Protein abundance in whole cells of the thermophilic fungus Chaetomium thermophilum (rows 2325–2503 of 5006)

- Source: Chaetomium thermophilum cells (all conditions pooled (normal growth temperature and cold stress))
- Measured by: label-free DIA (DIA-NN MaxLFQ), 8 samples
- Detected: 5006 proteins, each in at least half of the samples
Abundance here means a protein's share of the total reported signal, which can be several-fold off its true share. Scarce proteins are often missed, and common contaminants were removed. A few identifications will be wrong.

CTHT_0008460 (Survival Motor Neuron Gemin2-binding domain-containing protein) [G0S022]: 39 ppm; CTHT_0059150 (Ubiquitin-conjugating enzyme E2 2) [G0SD69]: 39 ppm; CTHT_0005040 (Calponin-homology (CH) domain-containing protein) [G0RY14]: 39 ppm; CTHT_0059280 (Uncharacterized protein) [G0SD82]: 39 ppm; CTHT_0002210 (U three protein 7) [G0RZ99]: 38 ppm; CTHT_0049480 (FAD/NAD(P)-binding domain-containing protein) [G0SBA1]: 38 ppm; CTHT_0065200 (GH18 domain-containing protein) [G0SG65]: 38 ppm; CTHT_0033290 (FAD-binding domain-containing protein) [G0S5K6]: 38 ppm; CTHT_0012700 (CREG-like beta-barrel domain-containing protein) [G0S185]: 38 ppm; CTHT_0053770 (Histone deacetylase) [G0SBJ2]: 38 ppm; CTHT_0007540 (Putative inorganic phosphate transporter protein) [G0RYQ7]: 38 ppm; CTHT_0074680 (Nitronate monooxygenase domain-containing protein) [G0SI66]: 38 ppm; CTHT_0049790 (P-type Na(+) transporter) [G0SBC9]: 38 ppm; CTHT_0006870 (Putative signal recognition particle protein) [G0RYJ0]: 38 ppm; CTHT_0065840 (Amidophosphoribosyltransferase-like protein) [G0SGC6]: 38 ppm; CTHT_0032930 (Bis(5'-adenosyl)-triphosphatase) [G0S5H0]: 38 ppm; CTHT_0056540 (Oligosaccharyltransferase subunit-like protein) [G0SCA6]: 38 ppm; CTHT_0062650 (Uncharacterized protein) [G0SE67]: 38 ppm; CTHT_0008150 (Beige protein homolog 1) [G0RZZ3]: 38 ppm; CTHT_0056750 (Serine aminopeptidase S33 domain-containing protein) [G0SCC7]: 38 ppm; CTHT_0057720 (Crh-like protein) [G0SCM1]: 38 ppm; CTHT_0013970 (Mediator of RNA polymerase II transcription subunit 12) [G0S1K9]: 38 ppm; CTHT_0017190 (AMMECR1 domain-containing protein) [G0S2G9]: 38 ppm.
CTHT_0033990 (Uncharacterized protein) [G0S631]: 38 ppm; CTHT_0038470 (N-acetyltransferase domain-containing protein) [G0S8L1]: 37 ppm; CTHT_0010770 (Acetyl-CoA synthetase-like protein) [G0S0P6]: 37 ppm; CTHT_0027430 (RNA-binding protein VTS1) [G0S749]: 37 ppm; CTHT_0072010 (Rhodanese domain-containing protein) [G0SFT0]: 37 ppm; CTHT_0054060 (alpha-1,2-Mannosidase) [G0SBM0]: 37 ppm; CTHT_0065380 (NDT80 domain-containing protein) [G0SG81]: 37 ppm; CTHT_0014760 (Uncharacterized protein) [G0S1T6]: 37 ppm; CTHT_0061290 (Serine/threonine-protein phosphatase 2A 56 kDa regulatory subunit) [G0SF98]: 37 ppm; CTHT_0012170 (Uncharacterized protein) [G0S132]: 37 ppm; CTHT_0016240 (Tyrosine-protein phosphatase-like protein) [G0S275]: 37 ppm; CTHT_0035410 (Enoyl-CoA hydratase-like protein) [G0S6S3]: 37 ppm; CTHT_0064360 (Uncharacterized protein) [G0SEN3]: 37 ppm; PAN2 (PAN2-PAN3 deadenylation complex catalytic subunit PAN2) [G0SAK8]: 37 ppm; CTHT_0065620 (Mannosyltransferase-like protein) [G0SGA4]: 37 ppm; CTHT_0018690 (Phosphoglycerate mutase-like protein) [G0S2W2]: 37 ppm; CTHT_0035550 (DNA-directed RNA polymerase) [G0S6Z1]: 37 ppm; CTHT_0068220 (Glutathione S-transferase-like protein) [G0SH05]: 37 ppm; CTHT_0054420 (Putative ribosomal protein) [G0SBQ6]: 37 ppm; CTHT_0068810 (Ubiquitin-conjugating enzyme E2 2) [G0SH59]: 37 ppm; CTHT_0036920 (Serine/threonine-protein phosphatase) [G0S7N1]: 37 ppm; CTHT_0028560 (Vacuolar protein sorting-associated protein 54) [G0S7R6]: 37 ppm; SEH1 (Nucleoporin SEH1) [G0S450]: 37 ppm.
CTHT_0015580 (Dedicator of cytokinesis protein 1) [G0S212]: 37 ppm; CTHT_0014340 (Pantothenate kinase-like protein) [G0S1P5]: 37 ppm; CTHT_0016250 (Mitochondrial protein) [G0S276]: 37 ppm; ALG13 (UDP-N-acetylglucosamine transferase subunit ALG13) [G0S9I9]: 37 ppm; CTHT_0071390 (Superoxide dismutase 1 copper chaperone) [G0SFM6]: 37 ppm; CTHT_0035080 (Uncharacterized protein) [G0S6P1]: 37 ppm; CTHT_0017830 (Uncharacterized protein) [G0S2N1]: 37 ppm; CTHT_0006440 (Uncharacterized protein) [G0RYE8]: 37 ppm; CTHT_0008800 (type I protein arginine methyltransferase) [G0S055]: 37 ppm; CTHT_0069810 (F-box domain-containing protein) [G0SHF2]: 36 ppm; CTHT_0051590 (OTU domain-containing protein) [G0SDF4]: 36 ppm; CTHT_0044610 (Protein YIP) [G0S955]: 36 ppm; CTHT_0026100 (Saccharopine dehydrogenase NADP binding domain-containing protein) [G0S6A9]: 36 ppm; CTHT_0060980 (t-SNARE coiled-coil homology domain-containing protein) [G0SF67]: 36 ppm; CTHT_0060680 (Lysophospholipase) [G0SF37]: 36 ppm; CTHT_0020010 (CUE domain-containing protein) [G0S380]: 36 ppm; CTHT_0072760 (Uncharacterized protein) [G0SG01]: 36 ppm; CTHT_0005520 (AP-2 complex subunit alpha) [G0RY58]: 36 ppm; CTHT_0006770 (Uncharacterized protein) [G0RYI1]: 36 ppm; CTHT_0020660 (alpha-amylase) [G0S3D9]: 36 ppm; CTHT_0073570 (Lysyl-tRNA synthetase) [G0SHW1]: 36 ppm; CTHT_0061640 (5-hydroxyisourate hydrolase) [G0SFD3]: 36 ppm; CTHT_0013200 (Glutamyl-tRNA(Gln) amidotransferase subunit A, mitochondrial) [G0S1D4]: 36 ppm.
CTHT_0060740 (Putative glycerol transporter protein) [G0SF43]: 36 ppm; CTHT_0066160 (Palmitoyltransferase) [G0SGF7]: 36 ppm; CTHT_0002770 (Allantoicase-like protein) [G0RZF4]: 36 ppm; CTHT_0032970 (Amino-acid acetyltransferase, mitochondrial) [G0S5H4]: 36 ppm; CTHT_0061180 (Pre-mRNA-processing protein 45) [G0SF87]: 36 ppm; PAC1 (Nuclear distribution protein PAC1) [G0S3A8]: 36 ppm; CTHT_0002630 (Cytochrome c oxidase subunit) [G0RZE0]: 36 ppm; CTHT_0039360 (uridine/cytidine kinase) [G0S493]: 36 ppm; CTHT_0066490 (alcohol O-acetyltransferase) [G0SGI9]: 36 ppm; CTHT_0069130 (Mitochondrial inner membrane protein oxa1-like protein) [G0SH89]: 36 ppm; CTHT_0035090 (Putative heme binding protein) [G0S6P2]: 36 ppm; CTHT_0049250 (RNA polymerase II subunit A C-terminal domain phosphatase) [G0SB84]: 36 ppm; CTHT_0054720 (Zinc finger domain-containing protein) [G0SBT5]: 36 ppm; CTHT_0000410 (NADH dehydrogenase (Ubiquinone)-like protein) [G0RXU4]: 36 ppm; CTHT_0051750 (COP9 signalosome complex subunit 3 N-terminal helical repeats domain-containing protein) [G0SDH0]: 36 ppm; CTHT_0016200 (Putative RNA-binding protein) [G0S271]: 36 ppm; CTHT_0035510 (DNA replication complex GINS protein PSF2) [G0S6T3]: 35 ppm; uba4 (Adenylyltransferase and sulfurtransferase uba4) [G0SC54]: 35 ppm; CTHT_0008560 (Long-chain fatty acid CoA ligase-like protein) [G0S032]: 35 ppm; CTHT_0021290 (Putative heat shock protein) [G0S8C8]: 35 ppm; CTHT_0046410 (Cyclin-D1-binding protein 1-like N-terminal domain-containing protein) [G0S9M3]: 35 ppm; CTHT_0039380 (Ribosome biogenesis protein NOP53) [G0S495]: 35 ppm; CTHT_0067080 (DNA mismatch repair protein) [G0SGP4]: 35 ppm.
CTHT_0023930 (GDP-mannose transporter) [G0S534]: 35 ppm; CTHT_0022030 (Palmitoyltransferase) [G0S400]: 35 ppm; CTHT_0053400 (Glycosyltransferase family 28 N-terminal domain-containing protein) [G0SDY0]: 35 ppm; CTHT_0027750 (Alpha N-terminal protein methyltransferase 1) [G0S781]: 35 ppm; CTHT_0047040 (U4/U6 snRNA-associated-splicing factor PRP24) [G0S9S9]: 35 ppm; CTHT_0041340 (Putative Ap-1-like transcription factor) [G0SA83]: 35 ppm; CTHT_0044130 (Putative chromatin structure-remodeling complex protein) [G0S909]: 35 ppm; CTHT_0030630 (NECAP PHear domain-containing protein) [G0S443]: 35 ppm; CTHT_0045080 (Putative exosome complex protein) [G0S9A0]: 35 ppm; CTHT_0008000 (Ribosomal RNA-processing protein 40) [G0RZX8]: 35 ppm; CTHT_0007140 (Autophagy-related protein 27) [G0RYL7]: 35 ppm; CTHT_0026150 (von willebrand factor (VWF) type A domain-containing protein) [G0S6B4]: 35 ppm; CTHT_0005830 (tRNA wybutosine-synthesizing protein 4) [G0RY89]: 35 ppm; NBP35 (Cytosolic Fe-S cluster assembling factor nbp35-like protein) [G0S3W2]: 35 ppm; CTHT_0061020 (pyridoxal kinase) [G0SF71]: 35 ppm; CTHT_0070290 (DUF2423 domain-containing protein) [G0SHK0]: 35 ppm; CTHT_0053690 (DH domain-containing protein) [G0SBI4]: 35 ppm; CTHT_0019020 (Alpha-acetolactate decarboxylase) [G0S2Z2]: 35 ppm; CTHT_0014200 (Choline kinase-like protein) [G0S1N1]: 35 ppm; CTHT_0073020 (ATP-dependent (S)-NAD(P)H-hydrate dehydratase) [G0SHQ7]: 35 ppm; CTHT_0019170 (Uncharacterized protein) [G0S303]: 35 ppm; CTHT_0046990 (Methyltransferase domain-containing protein) [G0S9S5]: 35 ppm; CTHT_0070800 (Membrane protein (Ptm1)-like protein) [G0SFH1]: 35 ppm.
CTHT_0058410 (1-phosphatidylinositol-3-phosphate 5-kinase) [G0SCU0]: 35 ppm; CTHT_0055280 (nicotinamidase) [G0SBY9]: 35 ppm; CTHT_0035590 (Glutamine amidotransferase domain-containing protein) [G0S6Z5]: 34 ppm; CTHT_0006000 (Small ribosomal subunit protein mS33) [G0RYA5]: 34 ppm; CTHT_0033400 (Ribosome biogenesis protein Urb1) [G0S5S0]: 34 ppm; BNA4 (Kynurenine 3-monooxygenase) [G0S2M8]: 34 ppm; CTHT_0063050 (ethanolamine-phosphate cytidylyltransferase) [G0SEA4]: 34 ppm; CTHT_0055500 (Amidohydrolase 3 domain-containing protein) [G0SC11]: 34 ppm; CTHT_0016380 (Exosome complex exonuclease rrp6-like protein) [G0S289]: 34 ppm; MED18 (Mediator of RNA polymerase II transcription subunit 18) [G0RYQ4]: 34 ppm; CTHT_0022300 (Sidoreflexin) [G0S425]: 34 ppm; CTHT_0052080 (Uncharacterized protein) [G0SDK2]: 34 ppm; CTHT_0048250 (RING-14 protein) [G0SAY6]: 34 ppm, seen in 7 of 8; CTHT_0055670 (Enoyl-CoA hydratase domain-containing protein 3, mitochondrial) [G0SC26]: 34 ppm; CTHT_0044310 (Phosphoglycerate mutase family-like protein) [G0S927]: 34 ppm; CTHT_0010290 (Autophagy-related protein 11) [G0S0K0]: 34 ppm; CTHT_0011550 (Putative pre-mRNA splicing factor) [G0S0X2]: 34 ppm; CTHT_0071480 (Vacuolar import and degradation protein 21) [G0SFN4]: 34 ppm; CTHT_0022560 (Xylulose kinase) [G0S4E8]: 34 ppm; CTHT_0028960 (Vacuolar protein 8) [G0S7V6]: 34 ppm; CTHT_0032000 (DNA mismatch repair protein HSM3 N-terminal domain-containing protein) [G0S4X4]: 34 ppm; CTHT_0062130 (Flavin-containing monooxygenase-like protein) [G0SE21]: 34 ppm; CTHT_0066360 (Glutathione S-transferase-like protein) [G0SGH6]: 34 ppm.
CTHT_0045760 (Uncharacterized protein) [G0S9G1]: 34 ppm; CTHT_0016730 (Hexaprenyl pyrophosphate synthetase-like protein) [G0S2C3]: 34 ppm; CTHT_0026480 (Uncharacterized protein) [G0S6J9]: 34 ppm; CTHT_0065090 (Phosphatidylglycerophosphatase-like protein) [G0SG55]: 34 ppm; CTHT_0016400 (Tubulin folding cofactor C-like protein) [G0S291]: 34 ppm; CTHT_0016710 (1-phosphatidylinositol-4-phosphate 5-kinase) [G0S2C1]: 34 ppm; CTHT_0045090 ([acyl-carrier-protein] S-malonyltransferase) [G0S9A1]: 34 ppm; CTHT_0012090 (SANT SWI3, ADA2, N-coR and TFIIIB'' DNA-binding domain-containing protein) [G0S124]: 34 ppm; CTHT_0053870 (tRNA-dihydrouridine synthase-like protein) [G0SBK2]: 34 ppm; CTHT_0005890 (DDB1- and CUL4-associated factor 13) [G0RY94]: 34 ppm; CTHT_0022810 (3-dehydrosphinganine reductase) [G0S4H2]: 34 ppm; CTHT_0027450 (DUF1996 domain-containing protein) [G0S751]: 34 ppm; SCS3 (Acyl-coenzyme A diphosphatase SCS3) [G0S3N1]: 34 ppm; CTHT_0017530 (YggU-like protein) [G0S2K3]: 34 ppm; CTHT_0033770 (Uncharacterized protein) [G0S5V6]: 34 ppm; CTHT_0026640 (Mitochondrial import receptor subunit tom22) [G0S6L5]: 34 ppm; CTHT_0060140 (Uncharacterized protein) [G0SEY5]: 34 ppm; CTHT_0066670 (Queuine tRNA-ribosyltransferase-like protein) [G0SGK6]: 34 ppm; CTHT_0029570 (Uncharacterized protein) [G0S8E2]: 34 ppm; CTHT_0030210 (Uncharacterized protein) [G0S3Q1]: 34 ppm; CTHT_0035710 (Thiaminase-2/PQQC domain-containing protein) [G0S707]: 34 ppm; CTHT_0071400 (PB1 domain-containing protein) [G0SFM7]: 34 ppm; CTHT_0037150 (DNA-directed RNA polymerase-like protein) [G0S7V7]: 34 ppm.
CTHT_0009670 (Uncharacterized protein) [G0S0D9]: 34 ppm; CTHT_0016630 (NADH-ubiquinone oxidoreductase-like protein) [G0S2B3]: 34 ppm; CTHT_0036540 (R3H-associated N-terminal domain-containing protein) [G0S7E2]: 33 ppm; CTHT_0016280 (RAD50-interacting protein 1) [G0S279]: 33 ppm; CTHT_0073420 (Sorting nexin-4) [G0SHU6]: 33 ppm; CTHT_0032010 (SEC7 domain-containing protein) [G0S4X5]: 33 ppm; CTHT_0054200 (Calcium-transporting ATPase) [G0SBN4]: 33 ppm; CTHT_0020530 (Uncharacterized protein) [G0S3C6]: 33 ppm; CTHT_0035490 (Phosphoprotein phosphatase-like protein) [G0S6T1]: 33 ppm; CTHT_0010190 (Uncharacterized protein) [G0S0J0]: 33 ppm; CTHT_0058870 (Guanine nucleotide exchange factor synembryn-like protein) [G0SCZ0]: 33 ppm; CTHT_0025810 (Uncharacterized protein) [G0S681]: 33 ppm; CTHT_0012290 (Complex 1 LYR protein domain-containing protein) [G0S144]: 33 ppm; CTHT_0027500 (Putative ADP-ribosylation factor) [G0S756]: 33 ppm; CTHT_0073690 (ATP-dependent RNA helicase) [G0SHX3]: 33 ppm; CTHT_0045100 (Complex subunit mu-like protein) [G0S9A2]: 33 ppm; CTHT_0041880 (Hydantoin racemase-like protein) [G0SAD4]: 33 ppm; CTHT_0044910 (Putative leucine-rich protein) [G0S984]: 33 ppm.